Title: Pseudomonas aeruginosa hisD, Histidinol dehydrogenase

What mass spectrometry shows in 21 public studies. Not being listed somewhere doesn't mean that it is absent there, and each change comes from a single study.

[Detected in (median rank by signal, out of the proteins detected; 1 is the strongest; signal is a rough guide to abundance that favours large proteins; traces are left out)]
• cultured cells (Pseudomonas aeruginosa with Pseudomonas phage phiKZ); rank 370 of 3000 (2 studies, 290 to 440)
• cultured cells; rank 460 of 2700 (17 studies, middle half 330 to 660)
• cultured cells (Pseudomonas aeruginosa with Pseudomonas phage WCHPA-P1); rank 830 of 3400 (1 study)
• cultured cells (Pseudomonas aeruginosa with Achromobacter xylosoxidans); rank 480 of 840 (1 study)
• pellicle biofilm; rank 730 of 1800 (1 study)
• intracellular in epithelial cells (Pseudomonas aeruginosa with Homo sapiens); rank 1300 of 4200 (1 study)

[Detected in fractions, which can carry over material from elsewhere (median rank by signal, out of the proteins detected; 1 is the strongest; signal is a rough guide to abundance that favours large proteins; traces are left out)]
• cultured cells, soluble fraction; rank 490 of 2200 (1 study)
• cultured cells, membranes; rank 800 of 3600 (1 study)

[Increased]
• oxaborole-resistant mutant 5 vs wild type — Pseudomonas aeruginosa cultured in LB medium to early stationary phase — 1.5× (n=4)
• oxaborole-resistant mutant 10 vs wild type — Pseudomonas aeruginosa cultured in LB medium to early stationary phase — 1.5× (n=4)
• oxaborole-resistant mutant 11 vs wild type — Pseudomonas aeruginosa cultured in LB medium to early stationary phase — 1.6× (n=4)
• nutrient-replete growth vs 48 h nitrogen starvation — Pseudomonas aeruginosa UCBPP-PA14 cells in MOPS minimal medium — 2.4× (n=4)

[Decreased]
• carbenicillin (4 h) vs untreated 4 h control — Pseudomonas aeruginosa clinical isolate LESB58 grown in cation-adjusted Mueller-Hinton broth — 1.8× (n=4)